== RPL18 (Large ribosomal subunit protein eL18) in Homo sapiens (entries 1 to 273 of 1367) ==

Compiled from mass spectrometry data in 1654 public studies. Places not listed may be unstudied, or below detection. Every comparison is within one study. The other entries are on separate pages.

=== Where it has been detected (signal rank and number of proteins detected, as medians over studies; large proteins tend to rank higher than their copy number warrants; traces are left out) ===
  HEK293A cells: no. 11 of 4400 (1 study)
  rectal cancer: no. 28 of 4000 (1 study)
  trophectoderm-like cells: no. 54 of 8600 (1 study)
  SK-MEL-2 cells: no. 49 of 6600 (1 study)
  prostate tumor orthograft (Homo sapiens with Mus musculus): no. 34 of 3000 (1 study)
  iPSC-derived dopaminergic neurons: no. 64 of 8800 (1 study)
  MFM223 and MDA-MB-231 cells: no. 58 of 6900 (1 study)
  LPS141 cells: no. 57 of 6600 (1 study)
  Purkinje cells: no. 46 of 3400 (1 study)
  neuroepithelial stem cells: no. 45 of 3200 (1 study)
  exocrine pancreas: no. 62 of 5800 (2 studies, 53 to 72)
  LS180 cells: no. 86 of 11000 (1 study)
  iPSC-derived midbrain progenitor cells: no. 68 of 6700 (1 study)
  DU145 cells: no. 66 of 6200 (2 studies, 47 to 85)
  HEK293 Flp-In cells: no. 78 of 8400 (1 study)
  Flp-In T-REx 293 cells: no. 78 of 8300 (1 study)
  Huh7 cells (Homo sapiens with Dengue virus): no. 37 of 1800 (1 study)
  microglia: no. 75 of 7200 (1 study)
  LN-18 cells: no. 42 of 2300 (1 study)
  NCI-H660 cells: no. 86 of 9500 (1 study)
  brain endothelial cells: no. 82 of 8500 (1 study)
  kidney endothelial cells: no. 82 of 8500 (1 study)
  PSN1 cells: no. 85 of 8900 (1 study)
  AC16 cells: no. 72 of 6500 (2 studies, 67 to 78)
  lymphoma cell lines: no. 87 of 9100 (1 study)
  NCI-H2030 cells: no. 68 of 5600 (2 studies, 57 to 80)
  SU.86.86 cells: no. 83 of 7900 (1 study)
  LP-1 cells: no. 87 of 8100 (1 study)
  lung endothelial cells: no. 89 of 8500 (1 study)
  glioma stem cells: no. 81 of 7000 (3 studies, 63 to 410)
  iPSC-derived cardiomyocyte differentiation culture: no. 65 of 4400 (1 study)
  MD55A3 cells: no. 88 of 7700 (1 study)
  BLM cells: no. 89 of 7700 (1 study)
  cholangiocytes: no. 90 of 7500 (1 study)
  endothelial colony forming cells: no. 95 of 8300 (1 study)
  embryo: no. 36 of 1200 (1 study)
  cardiac microtissue: no. 60 of 3300 (1 study)
  blood outgrowth endothelial cells: no. 97 of 8300 (1 study)
  patient-derived tumoroids: no. 87 of 6600 (1 study)
  iPSC-derived endothelial cells: no. 88 of 6700 (1 study)
  skin organoid epidermis: no. 91 of 7100 (1 study)
  JSQ-3 cells: no. 62 of 3300 (1 study)
  cultured cancer cells: no. 100 of 8300 (1 study)
  LS174T cells: no. 76 of 4700 (2 studies, 26 to 130)
  lung microvascular endothelial cells: no. 75 of 4600 (1 study)
  gingival fibroblasts (Homo sapiens with Human alphaherpesvirus 1): no. 81 of 5200 (1 study)
  OPM-2 cells: no. 100 of 8100 (1 study)
  liver endothelial cells: no. 100 of 8400 (1 study)
  A375R cells: no. 86 of 5600 (1 study)
  skin dermal-epidermal junction: no. 35 of 920 (1 study)
  EGI-1 cells: no. 88 of 5800 (1 study)
  RCC4 cells: no. 93 of 6300 (1 study)
  SCC61 cells: no. 68 of 3300 (1 study)
  OE33 cells: no. 80 of 4600 (2 studies, 66 to 94)
  SK-MEL-147 cells: no. 110 of 8000 (1 study)
  liver sinusoidal endothelial cells: no. 100 of 6800 (1 study)
  pluripotent stem cells: no. 92 of 5600 (1 study)
  A2780 cells: no. 96 of 6100 (4 studies, 43 to 1500)
  HT-29 cells: no. 100 of 7100 (6 studies, 14 to 2900)
  colorectal adenoma: no. 90 of 5200 (2 studies, 83 to 98)
  intrahepatic cholangiocarcinoma cell lines: no. 67 of 2700 (1 study)
  SQ20B cells: no. 75 of 3200 (1 study)
  cardiac endothelial cells: no. 120 of 8400 (1 study)
  intermediate monocytes: no. 86 of 4100 (1 study)
  1321N1 cells: no. 140 of 11000 (1 study)
  SK-HEP-1 cells: no. 82 of 3600 (1 study)
  HAP1 cells: no. 110 of 7000 (12 studies, middle half 90 to 460)
  HMEC-1 cells: no. 79 of 3300 (1 study)
  BE(2)-C cells: no. 100 of 5400 (2 studies, 46 to 160)
  MV4-11 cells: no. 110 of 6300 (6 studies, 55 to 220)
  K562 cells: no. 110 of 5900 (23 studies, middle half 82 to 390)
  QBI-293 cells: no. 120 of 7000 (1 study)
  RD cells: no. 120 of 7700 (2 studies, 75 to 180)
  NCI-H23 cells: no. 100 of 5400 (2 studies, 98 to 110)
  differentiated neurons: no. 83 of 3200 (1 study)
  T-REx-293 cells: no. 120 of 7100 (2 studies, 100 to 150)
  Flp-In 293 cells: no. 130 of 7700 (1 study)
  H1299 cells: no. 130 of 7300 (3 studies, 74 to 160)
  Huh7 cells (Homo sapiens with Poliovirus): no. 63 of 1800 (1 study)
  hepatic stellate cells: no. 120 of 6400 (1 study)
  neural stem cells: no. 140 of 8400 (2 studies, 11 to 260)
  HT-1080 cells: no. 110 of 5000 (5 studies, 49 to 390)
  ES-2 cells: no. 110 of 4800 (1 study)
  oral squamous cell carcinoma: no. 100 of 4600 (1 study)
  Merkel cell carcinoma xenograft tumor (Homo sapiens with Mus musculus): no. 160 of 11000 (1 study)
  SK-MEL-28 cells: no. 130 of 7000 (2 studies, 120 to 130)
  melanoma tumor: no. 80 of 2700 (1 study)
  blastocyst: no. 120 of 5800 (1 study)
  maternal-fetal contact region: no. 55 of 1200 (1 study)
  CD8+ CAR-T cells: no. 130 of 6400 (1 study)
  teratoma: no. 93 of 3400 (1 study)
  EA.hy926 cells: no. 140 of 7900 (2 studies, 43 to 240)
  colon goblet cells: no. 140 of 6800 (1 study)
  H460 cells: no. 120 of 4800 (2 studies, 110 to 120)
  MOLM-13 cells: no. 120 of 4800 (4 studies, 23 to 460)
  adipose-derived stem cells: no. 93 of 3100 (1 study)
  Ramos cells: no. 110 of 4500 (5 studies, 80 to 270)
  PC-3 and PC-3M cells: no. 87 of 2600 (1 study)
  Huh7 cells: no. 140 of 6500 (14 studies, middle half 95 to 320)
  mobilized peripheral blood CD34+ cells: no. 160 of 8300 (1 study)
  AGS cells: no. 120 of 5300 (3 studies, 49 to 130)
  QH cells: no. 100 of 3500 (1 study)
  H441 cells: no. 150 of 7600 (3 studies, 130 to 610)
  SH-SY5Y cells: no. 150 of 7100 (16 studies, middle half 120 to 360)
  choroid plexus organoids: no. 140 of 6300 (1 study)
  LS1034 cells: no. 160 of 7900 (1 study)
  Burkitt lymphoma tumor: no. 120 of 4900 (1 study)
  CHP-212 cells: no. 78 of 1900 (1 study)
  ChiPS4 cells: no. 110 of 3900 (1 study)
  KM12C cells: no. 150 of 6800 (1 study)
  NBL-S cells: no. 110 of 3900 (1 study)
  NIH:OVCAR-3 cells: no. 130 of 4900 (1 study)
  SCC-25 cells: no. 100 of 3300 (1 study)
  IGROV1 cells: no. 130 of 5200 (1 study)
  iPSC-derived cardiac cells: no. 150 of 6800 (1 study)
  hESC-derived organoids: no. 160 of 7200 (1 study)
  A549 cells (Homo sapiens with Influenza A virus): no. 160 of 7100 (4 studies, 150 to 190)
  KM12SM cells: no. 150 of 6700 (1 study)
  hTERT-BJ-5ta fibroblasts: no. 90 of 2300 (1 study)
  SUP-T1 cells: no. 97 of 2700 (2 studies, 54 to 140)
  SUM159PT cells: no. 140 of 5600 (6 studies, 28 to 410)
  H1944 cells: no. 97 of 2700 (1 study)
  hematopoietic stem cells: no. 110 of 3500 (1 study)
  NLF cells: no. 110 of 3600 (1 study)
  HepG2 cells: no. 140 of 5700 (22 studies, middle half 92 to 410)
  DAOY cells: no. 150 of 5900 (2 studies, 44 to 250)
  NCI-H1975 cells: no. 140 of 5500 (2 studies, 100 to 180)
  PANC-1 cells: no. 140 of 5300 (9 studies, middle half 130 to 170)
  Expi293F cells: no. 110 of 3400 (1 study)
  OECM-1 cells: no. 160 of 6700 (1 study)
  B-ALL cells: no. 82 of 1800 (1 study)
  SW1990 cells: no. 160 of 7000 (1 study)
  imBMEP-A cells: no. 120 of 3500 (1 study)
  leukemic stem/progenitor cells: no. 180 of 7800 (1 study)
  umbilical vein endothelial cells: no. 130 of 4100 (6 studies, 87 to 410)
  H292 cells: no. 82 of 1700 (1 study)
  MelJuSo cells: no. 140 of 5000 (2 studies, 44 to 240)
  hCMEC/D3 cells: no. 150 of 5500 (2 studies, 75 to 220)
  SK-N-BE(2)-C cells: no. 140 of 4700 (1 study)
  duodenum: no. 74 of 1300 (2 studies, 41 to 110)
  T24 cells: no. 140 of 4400 (4 studies, 97 to 590)
  MIA PaCa-2 cells: no. 150 of 5100 (13 studies, middle half 71 to 260)
  Huh7 cells (Homo sapiens with Zika virus): no. 88 of 1800 (1 study)
  BEAS-2B cells: no. 100 of 2500 (3 studies, 43 to 230)
  SK-MEL-239 cells: no. 140 of 4700 (1 study)
  JHOC-5 cells: no. 170 of 6900 (2 studies, 150 to 190)
  Panc 10.05 cells: no. 150 of 5500 (1 study)
  SW480 cells: no. 170 of 6500 (9 studies, middle half 130 to 280)
  amniotic fluid cells: no. 110 of 2700 (1 study)
  SD-1 cells: no. 160 of 5700 (1 study)
  pancreas: no. 130 of 3600 (6 studies, 85 to 480)
  dermal fibroblasts: no. 160 of 5300 (10 studies, middle half 94 to 560)
  SW620 cells: no. 150 of 5000 (6 studies, 110 to 960)
  prostate cancer cells: no. 150 of 4500 (4 studies, 93 to 850)
  OCI-AML3 cells: no. 140 of 4300 (3 studies, 140 to 330)
  MOLT-16 cells: no. 130 of 3400 (1 study)
  A375 cells: no. 160 of 5600 (16 studies, middle half 98 to 230)
  Huh-7 Lunet cells: no. 110 of 2700 (1 study)
  olfactory neuroepithelial cells: no. 120 of 2900 (1 study)
  Jurkat cells: no. 170 of 5600 (19 studies, middle half 110 to 240)
  A1847 cells: no. 150 of 4400 (1 study)
  MCF10A cells: no. 130 of 3400 (11 studies, middle half 100 to 170)
  HUVEC: no. 180 of 6000 (7 studies, 51 to 620)
  SW48 cells: no. 130 of 3400 (1 study)
  SK-N-BE(2) cells: no. 180 of 6600 (2 studies, 93 to 270)
  H9 embryonic stem cells: no. 160 of 4600 (1 study)
  embryonic stem cells: no. 190 of 7100 (6 studies, 26 to 420)
  neural progenitor cells: no. 180 of 5700 (5 studies, 71 to 840)
  myotubes: no. 120 of 2500 (3 studies, 68 to 310)
  adrenal gland: no. 180 of 6300 (3 studies, 180 to 360)
  OVCAR-3 cells: no. 200 of 7300 (3 studies, 66 to 480)
  iPSC-derived astrocytes: no. 190 of 6800 (4 studies, 100 to 250)
  SIG-M5 cells: no. 180 of 5800 (1 study)
  HUVEC-CS cells: no. 180 of 5900 (1 study)
  HSC-6 cells: no. 140 of 3200 (1 study)
  gingival epithelial cells: no. 82 of 1100 (1 study)
  NT2-D1 cells: no. 170 of 4800 (1 study)
  prostate cancer organoids: no. 200 of 7100 (1 study)
  BJ-5ta cells: no. 200 of 6400 (1 study)
  THP-1 cells: no. 160 of 4400 (20 studies, middle half 100 to 300)
  OVSAHO cells: no. 170 of 5000 (1 study)
  HEL cells: no. 180 of 5500 (1 study)
  MUTZ-3 cells: no. 160 of 4200 (1 study)
  double-positive cells: no. 190 of 5800 (1 study)
  induced pluripotent stem cells: no. 210 of 7000 (20 studies, middle half 100 to 290)
  transplanted colon organoids: no. 170 of 4700 (1 study)
  HEK293 cells: no. 180 of 5400 (53 studies, middle half 81 to 270)
  bone marrow mesenchymal progenitor cells: no. 150 of 3500 (1 study)
  143B cells: no. 170 of 4500 (1 study)
  cytotrophoblast progenitor cells: no. 140 of 2900 (1 study)
  2102Ep cells: no. 140 of 3200 (1 study)
  HCT116 cells: no. 180 of 5100 (34 studies, middle half 110 to 280)
  differentiated SH-SY5Y cells: no. 92 of 1300 (1 study)
  induced neurons: no. 200 of 5900 (5 studies, 170 to 1400)
  medulloblastoma tumor: no. 230 of 8300 (1 study)
  brain organoids (Homo sapiens with Oropouche virus): no. 190 of 5200 (1 study)
  JeKo-1 cells: no. 190 of 5500 (1 study)
  metastatic pancreatic ductal adenocarcinoma tumor: no. 220 of 7000 (1 study)
  epithelial cells: no. 140 of 2900 (1 study)
  DLD-1 cells: no. 160 of 3800 (9 studies, middle half 120 to 200)
  bronchial epithelial cells: no. 160 of 3700 (3 studies, 56 to 1300)
  C3A cells: no. 150 of 3400 (1 study)
  neurons: no. 200 of 5800 (1 study)
  trophectoderm stem cells: no. 140 of 3000 (1 study)
  IMR-90 cells: no. 230 of 7500 (1 study)
  EOL-1 cells: no. 200 of 5900 (1 study)
  ACHN cells: no. 160 of 3400 (1 study)
  CuFi-5 cells: no. 160 of 3700 (1 study)
  C1R cells: no. 130 of 2200 (1 study)
  KYSE-270 cells: no. 240 of 8300 (1 study)
  PL45 cells: no. 130 of 2500 (1 study)
  AML cells: no. 210 of 5800 (4 studies, 120 to 1900)
  COR-L24 cells: no. 250 of 8500 (1 study)
  HEK293T cells: no. 190 of 4700 (50 studies, middle half 110 to 280)
  NUGC-4 cells: no. 130 of 2300 (1 study)
  bone marrow mesenchymal stem cells: no. 170 of 4000 (3 studies, 160 to 640)
  enteroids: no. 220 of 6300 (1 study)
  liver metastasis: no. 230 of 7000 (1 study)
  LX-2 cells: no. 230 of 7300 (2 studies, 180 to 280)
  HFF-1 cells: no. 190 of 4700 (4 studies, 91 to 260)
  CaOV3 cells: no. 200 of 5000 (1 study)
  HEL92.1.7 cells: no. 210 of 5800 (1 study)
  SK-N-SH cells: no. 160 of 3300 (1 study)
  SK-N-SH cells (Homo sapiens with West Nile virus): no. 160 of 3200 (1 study)
  SNU-387 cells: no. 220 of 6300 (2 studies, 220 to 230)
  MM.1S cells: no. 210 of 5600 (8 studies, middle half 130 to 420)
  Huh7 xenograft tumor (Homo sapiens with Mus musculus): no. 190 of 4400 (1 study)
  OCI-AML2 cells: no. 210 of 5200 (2 studies, 140 to 270)
  limbal epithelial stem cells: no. 180 of 4100 (1 study)
  cardiac organoids: no. 210 of 5200 (2 studies, 190 to 220)
  KG-1a cells: no. 220 of 6000 (1 study)
  telencephalic organoids: no. 220 of 5900 (1 study)
  LNCaP cells: no. 200 of 5000 (8 studies, middle half 160 to 260)
  activated CD4+ T cells: no. 170 of 3400 (1 study)
  AsPC-1 cells: no. 180 of 4000 (3 studies, 120 to 340)
  HPDE cells: no. 150 of 2500 (1 study)
  NCI-H292 cells: no. 130 of 2000 (1 study)
  PLB-985 cells: no. 220 of 5900 (1 study)
  A431/CCKBR cells: no. 170 of 3500 (1 study)
  U251 cells: no. 220 of 5400 (3 studies, 120 to 440)
  CCRF-CEM cells: no. 180 of 3600 (1 study)
  naive T cells: no. 220 of 5400 (1 study)
  PNT1A cells: no. 220 of 5300 (1 study)
  RKO cells: no. 210 of 5200 (9 studies, middle half 180 to 270)
  SK-N-SH cells (Homo sapiens with Japanese encephalitis virus): no. 170 of 3200 (1 study)
  KG-1 cells: no. 230 of 6000 (1 study)
  HFE145 cells: no. 150 of 2400 (1 study)
  NCH82 cells: no. 150 of 2600 (1 study)
  TT cells: no. 270 of 8100 (1 study)
  SKM-1 cells: no. 240 of 6000 (1 study)
  SKOV3-IP1 cells: no. 240 of 6300 (1 study)
  THP-1 cells (Homo sapiens with Semliki Forest virus): no. 210 of 4900 (1 study)
  intestinal organoid monolayers (Homo sapiens with microbial community): no. 240 of 6300 (1 study)
  Calu-3 cells (Homo sapiens with Severe acute respiratory syndrome coronavirus 2): no. 260 of 7400 (4 studies, 81 to 1300)
  CHLA-266 cells: no. 160 of 2700 (1 study)
  MKN45 cells: no. 150 of 2400 (1 study)
  AML blasts: no. 230 of 5800 (2 studies, 110 to 350)
  breast tumor: no. 180 of 3200 (9 studies, middle half 150 to 390)
  endometrial organoids: no. 100 of 1100 (1 study)
  WM239A cells: no. 260 of 7200 (1 study)
  U-87 MG cells: no. 220 of 5200 (4 studies, 190 to 280)
  bone marrow: no. 190 of 3800 (2 studies, 96 to 290)
  Calu-3 cells: no. 270 of 7400 (2 studies, 74 to 460)
  HD-MB03 cells: no. 200 of 4300 (2 studies, 110 to 300)
  UT-7 cells: no. 240 of 5900 (1 study)
  ERα-CALUX cells: no. 220 of 4700 (1 study)
  A549-ACE2 cells: no. 240 of 5700 (3 studies, 200 to 620)
  kidney organoids: no. 190 of 3800 (2 studies, 160 to 230)
  aortic endothelial cells: no. 250 of 6100 (2 studies, 83 to 410)
  P12-ICHIKAWA cells: no. 180 of 3300 (1 study)
  Caki-1 cells: no. 150 of 2200 (3 studies, 120 to 300)
  HFF-1 cells (Homo sapiens with Human betaherpesvirus 5): no. 220 of 5100 (1 study)
  RS4;11 cells: no. 240 of 5800 (1 study)